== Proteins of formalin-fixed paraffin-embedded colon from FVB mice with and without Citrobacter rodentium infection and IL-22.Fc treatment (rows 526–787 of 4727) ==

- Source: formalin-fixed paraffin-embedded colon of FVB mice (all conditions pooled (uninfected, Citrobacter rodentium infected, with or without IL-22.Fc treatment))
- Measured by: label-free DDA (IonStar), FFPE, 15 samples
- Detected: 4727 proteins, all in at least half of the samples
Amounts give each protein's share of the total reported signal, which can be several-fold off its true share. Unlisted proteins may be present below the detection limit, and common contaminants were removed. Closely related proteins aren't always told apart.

Gene name	Share (%)
Xpo1	0.02
Copb1	0.02
Rps23	0.02
Cndp2	0.02
Papss1	0.02
Papss2	0.02
Ckm	0.02
Gale	0.02
Cct4	0.02
Prkacb	0.02
Pmm2	0.02
Atp2a1	0.02
Rpl28	0.02
Vps35	0.02
Gnai2	0.02
Uap1	0.02
Prdx5	0.02
Hmgb1	0.02
Mtco2	0.02
Atp5mf	0.02
Capn2	0.02
Pygm	0.02
Arpc3	0.02
Rab5c	0.019
Csde1	0.019
Col1a1	0.019
Rcc2	0.019
Septin11	0.019
Mthfd1	0.019
Uba1y	0.019
Fga	0.019
Ap2b1	0.019
Ndufa9	0.019
Sf3b3	0.019
Trap1	0.019
Pdha1	0.019
Eif4g1	0.019
Chdh	0.019
Eftud2	0.019
Suclg1	0.019
Pafah1b3	0.019
Actn2	0.019
Anxa11	0.019
Hnrnpab	0.019
Chd4	0.019
Hnrnpul2	0.019
Gmds	0.018
Sorbs2	0.018
Erp44	0.018
Matr3	0.018
Sec61a1	0.018
Rpl23	0.018
Gnb1	0.018
Ugp2	0.018
Nsf	0.018
Gsta4	0.018
Rbmxl1	0.018
Dars1	0.018
Epx	0.018
Septin9	0.018
Myh7	0.018
Vwa5a	0.018
Rpl10	0.018
Ass1	0.018
Dhx15	0.018
Cox7a2	0.018
Psmd13	0.018
Rps5	0.018
Ube2l3	0.018
Gsr	0.018
Actr2	0.018
Acadvl	0.018
Sf3b1	0.018
Eif2s1	0.018
Gstp2	0.018
Ggnbp2	0.018
Echs1	0.018
Rps29	0.018
Rbmx	0.018
Elavl1	0.018
Tardbp	0.018
Hspa4	0.017
Hspa1l	0.017
Rbm14	0.017
Stt3a	0.017
Pcbp2	0.017
Sacm1l	0.017
Ndufb9	0.017
Fgb	0.017
Psmd7	0.017
Prkaca	0.017
Khsrp	0.017
Snrpd2	0.017
Myo6	0.017
Abhd16a	0.017
Pacsin2	0.017
Acad9	0.017
P01896	0.017
Spr	0.017
Strap	0.017
H2-K1	0.017
Ssb	0.017
Cct5	0.016
Prelp	0.016
Cox5b	0.016
Etfb	0.016
Kif5b	0.016
Fubp1	0.016
Txndc5	0.016
Palld	0.016
Hnrnpul1	0.016
Rbbp4	0.016
Gart	0.016
Acat1	0.016
Pzp	0.016
Serpina1c	0.016
Dsg2	0.016
Hdgf	0.016
Epb41l2	0.016
Rab5b	0.016
Hmox2	0.016
Rpl29	0.016
Cluh	0.016
Dlat	0.016
Prkcsh	0.016
Serpina1a	0.016
Hspb7	0.016
Sarnp	0.016
Capns1	0.016
Sdhb	0.015
Eef1b	0.015
Lrba	0.015
Etfa	0.015
Ruvbl2	0.015
Stat1	0.015
Ndufa8	0.015
Arhgdia	0.015
Eif3e	0.015
Rps7	0.015
Niban2	0.015
Asl	0.015
Ola1	0.015
Impdh2	0.015
Rpl36	0.015
Top2a	0.015
Rab5a	0.015
Itgax	0.015
Npepps	0.015
Gnb2	0.015
Cyfip1	0.015
Fkbp1a	0.015
Gcn1	0.015
Pdlim1	0.015
Itgb4	0.015
Ltf	0.015
Ube2v2	0.015
Pdia6	0.015
Ssr4	0.015
H1-0	0.014
Raly	0.014
Lonp1	0.014
Aldh18a1	0.014
Nefm	0.014
Bzw1	0.014
Gpd2	0.014
Gbp2	0.014
Psme2	0.014
Huwe1	0.014
Prkar2a	0.014
Ctsz	0.014
Fbll1	0.014
Dek	0.014
Col14a1	0.014
Tm9sf4	0.014
Myo7b	0.014
Aacs	0.014
Ociad2	0.014
Hnrnpl	0.014
Dmbt1	0.014
Ppif	0.014
Ptpn6	0.014
Atp2a3	0.014
Gsto1	0.014
Rab7a	0.014
Col5a1	0.014
Ltbp4	0.014
Mogs	0.014
Serpinb5	0.014
Nmes1	0.014
Mcm4	0.014
Fus	0.014
Lmnb2	0.014
Adk	0.014
Eef1a2	0.014
Atp1a2	0.014
Ddx46	0.014
Fh	0.014
Dpysl3	0.014
Cdh1	0.014
Eif3d	0.014
Gpd1l	0.014
Rpl23a	0.014
Pdlim5	0.014
Ap2a1	0.014
Acadm	0.014
Hars1	0.014
Metap2	0.014
Psmb2	0.014
Rangap1	0.013
Hp1bp3	0.013
Mat2a	0.013
Tfrc	0.013
Hsph1	0.013
Rps14	0.013
Gstm5	0.013
Rtcb	0.013
Gspt2	0.013
Dctn1	0.013
Prpf19	0.013
Cpt2	0.013
Mpst	0.013
Ptbp1	0.013
Snx6	0.013
Efhd2	0.013
Pfkp	0.013
Sec61b	0.013
Clpp	0.013
FAM120A	0.013
Eif3l	0.013
Mfap4	0.013
Ftl1	0.013
Farsb	0.013
Hsd17b4	0.013
Septin2	0.013
Epcam	0.013
Ehd1	0.013
Dnm1l	0.013
Ugt1a7	0.013
Lrrc59	0.013
Cct7	0.013
Ddost	0.013
Got1	0.013
Sars1	0.013
Top2b	0.013
Lamb1	0.013
Med4	0.013
Pitpna	0.013
Septin7	0.013
Itga6	0.013
Vapa	0.013
Mapk13	0.013
Gda	0.013
Pdxk	0.013
Rpl38	0.013
Fth1	0.013
Niban1	0.013
Gspt1	0.013
Usp14	0.013
Ear3	0.013
Rbm47	0.013
Pc	0.013
Plcb3	0.013